Title: Liver proteome of neonatal pigs born to hyperglycemic versus normoglycemic sows

Sows carrying a mutant insulin transgene (INS C94Y) make a misfolded insulin that kills beta cells, which causes permanent insulin-deficient diabetes. These sows were kept severely hyperglycemic from about the fourth week of pregnancy. They and non-diabetic sows were mated to the same wild-type boar. Livers of their wild-type offspring were compared at 3 days of age by label-free data-independent acquisition proteomics.

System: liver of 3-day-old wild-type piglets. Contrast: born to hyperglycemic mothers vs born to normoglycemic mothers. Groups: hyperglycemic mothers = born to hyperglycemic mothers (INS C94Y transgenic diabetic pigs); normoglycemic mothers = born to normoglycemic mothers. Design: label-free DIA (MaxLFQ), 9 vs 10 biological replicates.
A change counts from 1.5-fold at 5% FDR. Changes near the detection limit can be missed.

Of 5641 proteins tested, 78 were higher and 49 lower in “hyperglycemic mothers” than in “normoglycemic mothers”.

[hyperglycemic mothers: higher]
ISG15 ubiquitin like modifier (ISG15) [A0A287AB58]: 5.4×, 9/9 agree; Interferon-induced GTP-binding protein Mx1 (MX1) [P27594]: 4.8×, 7/7 agree; Interferon induced protein 44 (IFI44) [A0A286ZYN3]: 3.6×, 8/9 agree; Methyltransferase like 7B (METTL7B) [A0A286ZL33]: 3.5×, 6/6 agree; Interferon-induced GTP-binding protein Mx2 (MX2) [A7VK00]: 3.5×, 9/9 agree; Interferon induced protein 44 like (IFI44L) [A0A287A472]: 3.2×, 8/9 agree; Unconventional myosin-VI (MYO6) [Q29122]: 3×, 9/9 agree; 2'-5' oligoadenylate synthase (OAS2) [A0A286ZK05]: 3×, 8/9 agree; Perilipin-2 (PLIN2) [Q4PLW0]: 2.7×, 8/9 agree; Protein S100-G (S100G) [P02632]: 2.7×, 9/9 agree; Uncharacterized protein (IFIT3) [A0A5K1UFA2]: 2.6×, 9/9 agree; Bromodomain containing 8 (BRD8) [A0A287BBE7]: 2.6×, 5/5 agree; Z-DNA binding protein 1 (ZBP1) [A0A288CFW7]: 2.6×, 8/9 agree; Formyltetrahydrofolate dehydrogenase (ALDH1L2) [F1SG41]: 2.4×, 9/9 agree; Cytidine/uridine monophosphate kinase 2 (CMPK2) [A0A5G2RG89]: 2.3×, 8/9 agree.
Nicotinamide N-methyltransferase (NNMT) [Q06AV1]: 2.3×, 9/9 agree; Antiviral innate immune response receptor RIG-I (RIGI) [Q9GLV6]: 2.2×, 8/9 agree; All-trans-retinol 13,14-reductase (RETSAT) [F1SVB2]: 2.1×, 8/9 agree; S100 calcium binding protein A2 (S100A2) [K7GQ95]: 2.1×, 8/9 agree; Branched-chain-amino-acid aminotransferase (BCAT1) [A0A287AGX5]: 2×, 9/9 agree; Protein-serine/threonine kinase (PDK2) [A0A287BSA1]: 2×, 7/7 agree; Tyrosine aminotransferase (TAT) [F1S3D1]: 2×, 9/9 agree; Sulfotransferase (SULT1E1) [A0A286ZW98]: 1.9×, 9/9 agree; Formyltetrahydrofolate synthetase (MTHFD1L) [A0A287ATN5]: 1.9×, 9/9 agree; Lymphocyte transmembrane adaptor 1 (LAX1) [A0A287BQK3]: 1.9×, 8/9 agree; RNA helicase (IFIH1) [A0A286ZT21]: 1.9×, 9/9 agree; Uncharacterized protein (HEBP2) [F1S6A9]: 1.9×, 9/9 agree; Cellular repressor of E1A stimulated genes 1 (CREG1) [F1S268]: 1.9×, 9/9 agree; Choline dehydrogenase (CHDH) [A0A286ZM06]: 1.8×, 9/9 agree; ADAMTS like 4 (ADAMTSL4) [A0A287ANN1]: 1.8×, 9/9 agree.
2-5A-dependent ribonuclease (RNASEL) [A0A286ZPJ7]: 1.8×, 7/8 agree; Pleckstrin homology domain containing A4 (PLEKHA4) [A0A5G2RHU7]: 1.8×, 9/9 agree; 1-acylglycerol-3-phosphate O-acyltransferase ABHD5 (ABHD5) [Q5EE05]: 1.8×, 8/9 agree; 39S ribosomal protein L51, mitochondrial (MRPL51) [A0A287BE26]: 1.8×, 9/9 agree; Uncharacterized protein (ABCB4) [A0A287AZ48]: 1.8×, 8/9 agree; Inter-alpha-trypsin inhibitor heavy chain H4 (ITIH4) [P79263]: 1.8×, 8/9 agree; NAD(P)H quinone dehydrogenase 1 (NQO1) [F1S395]: 1.8×, 6/6 agree; Aromatic-L-amino-acid decarboxylase (DDC) [P80041]: 1.7×, 9/9 agree; Alpha-2-HS-glycoprotein (AHSG) [P29700]: 1.7×, 9/9 agree; KH RNA binding domain containing, signal transduction associated 3 (KHDRBS3) [F1RRV9]: 1.7×, 8/8 agree; Uncharacterized protein (CP) [F1SKB1]: 1.7×, 8/9 agree; C1q domain-containing protein (LOC110258309) [A0A287BRF1]: 1.7×, 8/8 agree; Tubulin beta chain (LOC100624785) [A0A287AHL4]: 1.7×, 9/9 agree; Retinol-binding protein 4 (RBP4) [P27485]: 1.7×, 8/9 agree; SP110 nuclear body protein (SP110) [A0A287A1X3]: 1.7×, 9/9 agree.
Angiopoietin like 6 (ANGPTL6) [F1S3I1]: 1.7×, 9/9 agree; Asporin (ASPN) [F1SUE4]: 1.7×, 9/9 agree; Acyl-CoA thioesterase 9 (ACOT9) [A0A480V3W7]: 1.7×, 9/9 agree; Glycogenin 1 (GYG1) [A0A286ZUI9]: 1.7×, 9/9 agree; Annexin A4 (ANXA4) [P08132]: 1.7×, 9/9 agree; Keratin 8 (KRT8) [A0A287A8E9]: 1.7×, 9/9 agree; Synaptopodin 2 (SYNPO2) [A0A287AUH9]: 1.7×, 8/9 agree; Cyclin-dependent kinase inhibitor 1B (CDKN1B) [Q9BDC3]: 1.6×, 8/9 agree; Phospholipase A2 (PLA2G4A) [A0A287AQ26]: 1.6×, 9/9 agree; Integral membrane protein 2B (ITM2B) [Q52N47]: 1.6×, 5/5 agree; F-box protein 39 (FBXO39) [A0A287AFS6]: 1.6×, 9/9 agree; Four and a half LIM domains 1 (FHL1) [A0A287AAL6]: 1.6×, 9/9 agree; Prolargin (PRELP) [F1S6B4]: 1.6×, 9/9 agree; Caspase-1 (CASP1) [Q9N2I1]: 1.6×, 9/9 agree; Acetyl-coenzyme A synthetase (ACSS1) [A0A287AT39]: 1.6×, 9/9 agree.
Keratin 18 (KRT18) [A0A5G2RBD3]: 1.6×, 8/9 agree; Annexin (ANXA5) [F2Z5C1]: 1.6×, 9/9 agree; Insulin receptor substrate 2 (IRS2) [A0A287B726]: 1.6×, 7/7 agree; Family with sequence similarity 169 member A (FAM169A) [A0A286ZZV7]: 1.6×, 9/9 agree; Fibrinogen alpha chain (FGA) [P14460]: 1.5×, 8/9 agree; Dehydrogenase/reductase 7 (DHRS7) [F1SSI2]: 1.5×, 9/9 agree; SERPIN domain-containing protein (LOC100156325) [A0A286ZIU5]: 1.5×, 8/9 agree; Syntaxin 11 (STX11) [F1S731]: 1.5×, 8/8 agree; Glucose-6-phosphate isomerase (GPI) [P08059]: 1.5×, 9/9 agree; Ketimine reductase mu-crystallin (CRYM) [F1RPC8]: 1.5×, 9/9 agree; Apolipoprotein D (APOD) [A0A5K1TWC1]: 1.5×, 8/9 agree; Long-chain specific acyl-CoA dehydrogenase, mitochondrial (ACADL) [P79274]: 1.5×, 9/9 agree; Phosphoenolpyruvate carboxykinase, cytosolic [GTP] (PCK1) [A0A4X1UM84]: 1.5×, 9/9 agree; Neutrophil cytosol factor 4 isoform X3 (NCF4) [A0A480XKX3]: 1.5×, 8/8 agree; tRNA-dihydrouridine(47) synthase (DUS3L) [A0A288CFU9]: 1.5×, 9/9 agree.
Uncharacterized protein (ABCB1) [K7GMM7]: 1.5×, 8/9 agree; Keratin 7 (KRT7) [A0A287AG48]: 1.5×, 9/9 agree; Interleukin-1 receptor antagonist protein (IL1RN) [Q29056]: 1.5×, 9/9 agree.

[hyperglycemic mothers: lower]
Acyl-CoA synthetase long chain family member 4 (ACSL4) [A0A287BK93]: 2.4×, 9/9 agree; Cell division cycle 2 (CDK1) [C0SW08]: 2.2×, 8/8 agree; Ig-like domain-containing protein (LOC100523213) [F1RL06]: 2.2×, 8/9 agree; Inositol oxygenase (MIOX) [Q8WN98]: 2.1×, 9/9 agree; TIP120 domain-containing protein (CAND2) [F1SQ89]: 2.1×, 8/9 agree; Claudin (CLDN15) [A0A287B7B2]: 2×, 6/6 agree; Equilibrative nucleoside transporter 1 isoform X3 (SLC29A1) [A0A287BCI7]: 2×, 8/9 agree; Acyl-CoA synthetase medium chain family member 5 (ACSM5) [A0A287A7W3]: 2×, 7/9 agree; Uncharacterized protein (RRM2) [A0A287AJ98]: 1.9×, 8/8 agree.
Acyltransferase (LOC100624333) [I3LFT9]: 1.9×, 9/9 agree; Ribonucleoside-diphosphate reductase (RRM1) [A0A287A8J7]: 1.9×, 9/9 agree; CCHC-type domain-containing protein (PEG10) [A0A287AGL8]: 1.9×, 8/9 agree; Inhibitor of nuclear factor kappa-B kinase-interacting protein isoform 1 (IKBIP) [A0A287AQU0]: 1.9×, 6/7 agree; Membrane progestin receptor alpha (PAQR7) [Q865K8]: 1.8×, 5/5 agree; Flavin-containing monooxygenase 1 (FMO1) [P16549]: 1.8×, 8/9 agree; Brain-specific angiogenesis inhibitor 1-associated protein 2 (BAIAP2) [A0A287BRR9]: 1.8×, 9/9 agree; Deoxyuridine 5'-triphosphate nucleotidohydrolase (DUT) [A0A286ZYB5]: 1.8×, 9/9 agree; 5'-nucleotidase domain containing 2 (NT5DC2) [A0A5G2QFN4]: 1.8×, 9/9 agree.
APC regulator of WNT signaling pathway (APC) [A0A287AEB8]: 1.8×, 3/3 agree; Fatty acid synthase (FASN) [I3LCW1]: 1.7×, 9/9 agree; L-threonine 3-dehydrogenase, mitochondrial (TDH) [Q8MIR0]: 1.7×, 8/9 agree; Cellular retinoic acid-binding protein 1 (CRABP1) [B3F0B7]: 1.7×, 9/9 agree; Solute carrier family 23 member 1 (SLC23A1) [I3LCS3]: 1.7×, 8/9 agree; Transmembrane protein 97 (TMEM97) [I3LTW0]: 1.7×, 8/9 agree; Thymidine kinase (TK1) [A0A286ZID2]: 1.7×, 5/5 agree; Thymidylate synthase (TYMS) [A0A287AFN2]: 1.6×, 8/9 agree; CCAAT enhancer binding protein alpha (CEBPA) [F1RNW6]: 1.6×, 8/8 agree.
U6 small nuclear RNA (adenine-(43)-N(6))-methyltransferase (METTL16) [A0A287A9Q7]: 1.6×, 8/8 agree; Selenium binding protein 1 (SELENBP1) [A0A286ZTB0]: 1.6×, 8/9 agree; Importin subunit alpha (KPNA2) [I3LS70]: 1.6×, 9/9 agree; O-acyltransferase (DGAT1) [A0A286ZKB2]: 1.6×, 8/9 agree; Lymphokine-activated killer T-cell-originated protein kinase isoform X1 (PBK) [F1RJR9]: 1.6×, 7/7 agree; DNA polymerase alpha subunit B (POLA2) [A0A287AFT6]: 1.6×, 5/5 agree; Inosine-5'-monophosphate dehydrogenase (QRICH1) [A0A287B6A4]: 1.6×, 9/9 agree; Zinc finger CCCH-type with G patch domain-containing protein (TNFRSF6B) [I3LV51]: 1.6×, 6/6 agree; Betaine--homocysteine S-methyltransferase 1 (BHMT) [Q95332]: 1.6×, 9/9 agree.
Flap endonuclease 1 (FEN1) [F1RKS3]: 1.6×, 9/9 agree; Transcription elongation factor A3 (TCEA3) [A0A286ZMS7]: 1.6×, 8/9 agree; Testis expressed 30 (TEX30) [F1RLQ6]: 1.6×, 5/5 agree; Fatty-acid amide hydrolase 1 (FAAH) [Q9TUI8]: 1.6×, 9/9 agree; Protein phosphatase 1 regulatory subunit (PPP1R3B) [A0A5G2QRJ8]: 1.6×, 7/7 agree; Kinetochore protein SPC25 (SPC25) [A0A480PW82]: 1.6×, 7/7 agree; Dual specificity protein phosphatase (DUSP9) [A0A287B227]: 1.5×, 6/7 agree; Carbonic anhydrase 14 (CA14) [A0A287B0I5]: 1.5×, 8/9 agree; Ras-related protein Rab-3 (RAB3D) [A0A287BLN4]: 1.5×, 9/9 agree.
Fibulin-2 isoform a (FBLN2) [F1SPG5]: 1.5×, 8/9 agree; S-adenosylmethionine synthase (MAT2A) [D0G777]: 1.5×, 9/9 agree; Carnitine O-octanoyltransferase (CROT) [A0A287B7Y5]: 1.5×, 9/9 agree.

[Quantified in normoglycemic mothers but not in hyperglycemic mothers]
WD repeat domain 6 (WDR6) [F1SKI8]: 9/10 replicates.

Piglets of hyperglycemic mothers have higher levels of many interferon-stimulated proteins, including ISG15, MX1, MX2, OAS2, IFI44, RIG-I and IFIH1. Proteins of DNA synthesis and cell division are lower, among them CDK1, RRM1, RRM2, TYMS, TK1 and DUT. Among metabolic enzymes, fatty acid synthase is lower while PCK1 and the lipid-droplet protein PLIN2 are higher; since several piglets can come from one litter, some differences may partly reflect individual sows.